## RGD1560334_predicted – Similar to Myosin light chain 1 slow a (Predicted), Rattus norvegicus

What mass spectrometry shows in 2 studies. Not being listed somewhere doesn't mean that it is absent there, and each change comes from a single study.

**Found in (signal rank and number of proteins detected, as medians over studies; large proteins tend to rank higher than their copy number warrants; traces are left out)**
Sertoli cells: rank 590 of 4400 (1 study)
spermatocytes: rank 1800 of 4300 (1 study)
spermatids: rank 2000 of 4200 (1 study)
heart: rank 3800 of 6700 (1 study)